Title: Positive-ion lipid profile of the canine cancer cell line PARKS

PARKS is a canine cancer cell line included in a panel used to study ferroptosis, an iron-dependent cell death driven by peroxidation of polyunsaturated lipids. Cells grown in RPMI with fetal bovine serum were pelleted, extracted with methyl-tert-butyl ether, and analysed by reversed-phase LC-MS in positive-ion mode, which covers neutral lipids and sphingolipids.

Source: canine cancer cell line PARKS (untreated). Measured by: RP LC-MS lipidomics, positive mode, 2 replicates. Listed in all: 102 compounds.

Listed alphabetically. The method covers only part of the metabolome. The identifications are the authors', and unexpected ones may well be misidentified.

{"Name": "CE 22:6", "Found in": "2/2"}
{"Name": "Cer 18:0;O2/16:0", "Found in": "2/2"}
{"Name": "Cer 18:0;O2/24:1", "Found in": "2/2"}
{"Name": "Cer 18:1;O/20:0", "Found in": "1/2"}
{"Name": "Cer 18:1;O/22:0", "Found in": "1/2"}
{"Name": "Cer 18:1;O/24:0", "Found in": "2/2"}
{"Name": "Cer 18:1;O/24:1", "Found in": "2/2"}
{"Name": "Cer 18:1;O2/14:0", "Found in": "2/2"}
{"Name": "Cer 18:1;O2/16:0", "Found in": "2/2"}
{"Name": "Cer 18:1;O2/18:0", "Found in": "2/2"}
{"Name": "Cer 18:1;O2/20:0", "Found in": "2/2"}
{"Name": "Cer 18:1;O2/22:0", "Found in": "2/2"}
{"Name": "Cer 18:1;O2/22:1", "Found in": "2/2"}
{"Name": "Cer 18:1;O2/23:0", "Found in": "2/2"}
{"Name": "Cer 18:1;O2/24:0", "Found in": "2/2"}
{"Name": "Cer 18:1;O2/24:1", "Found in": "2/2"}
{"Name": "Cer 18:1;O2/26:1", "Found in": "2/2"}
{"Name": "Cer 18:2;O2/16:0", "Found in": "2/2"}
{"Name": "Cer 18:2;O2/22:0", "Found in": "2/2"}
{"Name": "Cer 18:2;O2/23:0", "Found in": "1/2"}
{"Name": "Cer 18:2;O2/24:0", "Found in": "2/2"}
{"Name": "Coenzyme Q10", "Found in": "2/2"}
{"Name": "DG 14:0_16:0", "Found in": "2/2"}
{"Name": "DG 14:0_16:1", "Found in": "2/2"}
{"Name": "DG 16:0_16:0", "Found in": "2/2"}
{"Name": "DG 16:0_16:1", "Found in": "2/2"}
{"Name": "DG 16:0_17:1", "Found in": "2/2"}
{"Name": "DG 16:0_18:0", "Found in": "2/2"}
{"Name": "DG 16:0_18:1", "Found in": "2/2"}
{"Name": "DG 16:0_20:3", "Found in": "2/2"}
{"Name": "DG 16:0_20:4", "Found in": "2/2"}
{"Name": "DG 16:0_22:1", "Found in": "2/2"}
{"Name": "DG 16:1_18:1", "Found in": "2/2"}
{"Name": "DG 17:2_18:0", "Found in": "2/2"}
{"Name": "DG 18:0_18:0", "Found in": "2/2"}
{"Name": "DG 18:0_18:1", "Found in": "2/2"}
{"Name": "DG 18:0_20:2", "Found in": "2/2"}
{"Name": "DG 18:0_20:4", "Found in": "2/2"}
{"Name": "DG 18:0_22:3 (tentative)", "Found in": "2/2"}
{"Name": "DG 18:0_22:4", "Found in": "2/2"}
{"Name": "DG 18:0_22:5", "Found in": "2/2"}
{"Name": "DG 18:1_18:1", "Found in": "2/2"}
{"Name": "DG 18:1_18:2", "Found in": "2/2"}
{"Name": "DG 18:1_19:1", "Found in": "1/2"}
{"Name": "DG 18:1_20:2", "Found in": "2/2"}
{"Name": "DG 18:1_20:4", "Found in": "2/2"}
{"Name": "DG 18:1_22:1", "Found in": "2/2"}
{"Name": "DG 18:1_22:2", "Found in": "2/2"}
{"Name": "DG 18:1_22:3 (tentative)", "Found in": "2/2"}
{"Name": "DG 18:1_22:4", "Found in": "2/2"}
{"Name": "DG 18:1_22:5", "Found in": "2/2"}
{"Name": "DG 18:1_22:6", "Found in": "2/2"}
{"Name": "DG 18:1_24:4", "Found in": "2/2"}
{"Name": "HexCer 18:1;O2/16:0", "Found in": "2/2"}
{"Name": "HexCer 18:1;O2/22:0", "Found in": "2/2"}
{"Name": "HexCer 18:1;O2/23:0", "Found in": "2/2"}
{"Name": "HexCer 18:1;O2/24:0", "Found in": "2/2"}
{"Name": "HexCer 18:1;O2/26:1", "Found in": "2/2"}
{"Name": "HexCer 18:2;O2/16:0", "Found in": "2/2"}
{"Name": "SM 32:0;O2", "Found in": "2/2"}
{"Name": "SM 32:1;O2", "Found in": "2/2"}
{"Name": "SM 33:1;O2", "Found in": "2/2"}
{"Name": "SM 34:0;O2", "Found in": "2/2"}
{"Name": "SM 34:1;O2", "Found in": "2/2"}
{"Name": "SM 34:2;O2", "Found in": "2/2"}
{"Name": "SM 35:1;O2", "Found in": "2/2"}
{"Name": "SM 36:0;O2", "Found in": "2/2"}
{"Name": "SM 36:1;O2", "Found in": "2/2"}
{"Name": "SM 36:2;O2", "Found in": "2/2"}
{"Name": "SM 38:0;O2", "Found in": "1/2"}
{"Name": "SM 38:1;O2", "Found in": "2/2"}
{"Name": "SM 38:2;O2", "Found in": "2/2"}
{"Name": "SM 40:0;O2", "Found in": "2/2"}
{"Name": "SM 40:1;O2", "Found in": "2/2"}
{"Name": "SM 41:1;O2", "Found in": "2/2"}
{"Name": "SM 42:1;O2", "Found in": "2/2"}
{"Name": "SM 42:2;O2", "Found in": "2/2"}
{"Name": "SM 42:3;O2", "Found in": "2/2"}
{"Name": "SM 44:2;O2", "Found in": "2/2"}
{"Name": "ST 27:1;O", "Found in": "2/2"}
{"Name": "ST 27:2;O", "Found in": "2/2"}
{"Name": "TG 12:0_12:0_16:0", "Found in": "1/2"}
{"Name": "TG 12:0_14:0_16:0", "Found in": "1/2"}
{"Name": "TG 13:0_14:0_16:0", "Found in": "1/2"}
{"Name": "TG 14:0_14:0_16:0", "Found in": "2/2"}
{"Name": "TG 14:0_14:0_16:1", "Found in": "2/2"}
{"Name": "TG 14:0_15:0_16:0", "Found in": "1/2"}
{"Name": "TG 14:0_15:0_18:1", "Found in": "1/2"}
{"Name": "TG 14:0_15:0_18:4", "Found in": "1/2"}
{"Name": "TG 14:0_16:0_16:0", "Found in": "2/2"}
{"Name": "TG 14:0_16:0_16:1", "Found in": "2/2"}
{"Name": "TG 14:0_16:0_18:1", "Found in": "2/2"}
{"Name": "TG 14:0_16:1_17:1", "Found in": "1/2"}
{"Name": "TG 15:0_16:0_18:1", "Found in": "2/2"}
{"Name": "TG 16:0_16:0_16:0", "Found in": "2/2"}
{"Name": "TG 16:0_16:0_18:0", "Found in": "2/2"}
{"Name": "TG 16:0_16:0_18:1", "Found in": "2/2"}
{"Name": "TG 16:0_17:0_18:0", "Found in": "2/2"}
{"Name": "TG 16:0_18:0_18:0", "Found in": "1/2"}
{"Name": "TG 16:0_18:0_18:1", "Found in": "2/2"}
{"Name": "TG 16:0_18:0_20:0", "Found in": "1/2"}
{"Name": "TG 18:0_18:0_18:1", "Found in": "2/2"}

Among cholesteryl esters, CE 22:6 was detected. The triacylglycerols are mostly saturated or monounsaturated, whereas polyunsaturated chains (20:4, 22:4 to 22:6) appear among the diacylglycerols. Ceramides and hexosylceramides with very long acyl chains (22 to 26 carbons) were also detected.